# Chlamydomonas reinhardtii ICL1 – Isocitrate lyase

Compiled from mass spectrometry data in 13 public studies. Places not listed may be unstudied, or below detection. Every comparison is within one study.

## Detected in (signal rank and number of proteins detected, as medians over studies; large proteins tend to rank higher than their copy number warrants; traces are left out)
- cultured cells  rank 39 of 1900 (9 studies, middle half 15 to 190)

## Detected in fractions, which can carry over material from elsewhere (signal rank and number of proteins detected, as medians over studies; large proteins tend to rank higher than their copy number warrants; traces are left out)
- cultured cells, culture medium  rank 3 of 690 (1 study)
- flagella, membrane and matrix  rank 10 of 560 (1 study)
- cilia  rank 22 of 940 (1 study)
- cultured cells, thylakoid membranes  rank 130 of 1300 (1 study)
- cultured cells, extracellular vesicles  rank 190 of 1400 (1 study)